**Caenorhabditis elegans ostd-1 – Dolichyl-diphosphooligosaccharide--protein glycosyltransferase subunit 2**

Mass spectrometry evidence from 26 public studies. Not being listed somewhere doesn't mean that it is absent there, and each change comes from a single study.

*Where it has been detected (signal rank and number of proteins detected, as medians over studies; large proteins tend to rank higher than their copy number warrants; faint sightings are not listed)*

- L4 larva	rank 730 of 3800 (2 studies, 600 to 870)
- intestine	rank 560 of 2100 (1 study)
- gravid adult	rank 810 of 3400 (1 study)
- larva	rank 950 of 3300 (1 study)
- gonad	rank 840 of 2500 (1 study)
- whole body	rank 1200 of 5200 (6 studies, 790 to 1800)
- whole animal	rank 1400 of 5000 (3 studies, 850 to 2000)
- whole organism	rank 1400 of 4100 (6 studies, 660 to 3200)
- adult worm	rank 1000 of 2100 (1 study)
- dauer larva	rank 1300 of 3100 (1 study)
- young adult	rank 1700 of 5200 (2 studies, 1700 to 1800)
- embryo	rank 1100 of 1900 (1 study)

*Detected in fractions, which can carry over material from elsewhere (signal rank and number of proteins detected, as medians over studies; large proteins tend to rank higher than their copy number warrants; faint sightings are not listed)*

- L4 larva, mitochondria	rank 180 of 5900 (1 study)
- whole animal, polysomes	rank 450 of 2900 (1 study)
- whole animal, insoluble fraction	rank 870 of 3900 (1 study)

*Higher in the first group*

- L3 larvae (exiting dauer) vs dauer larvae [whole daf-2(e1370) mutant Caenorhabditis elegans larvae]: 2.3-fold (n=3)

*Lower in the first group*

- daf-2(e1370) vs wild type, both at day 15 of adulthood [whole adult C. elegans worms]: 1.5-fold (n=4)

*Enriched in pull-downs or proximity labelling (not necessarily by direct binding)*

- SUTU-7::TurboID pull-down vs rab-3 promoter TurboID control pull-down [streptavidin pull-downs from whole-worm lysates of Caenorhabditis elegans]: 13-fold (n=3)
- SUTU-7::TurboID pull-down in maco-1 mutant vs SEC-61.B TurboID control [streptavidin pull-downs of biotinylated proteins from whole L4/young adult Caenorhabditis elegans MP3 strain]: 2-fold (n=3)

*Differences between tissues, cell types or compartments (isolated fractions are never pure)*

- gonad vs intestine, single-worm tissue [Caenorhabditis elegans]: 2.4-fold lower (n=6)
- gonad vs intestine, tissue pooled from five worms [Caenorhabditis elegans]: 3.9-fold lower (n=4)
- gonad vs intestine [Caenorhabditis elegans]: 3.6-fold lower (n=3)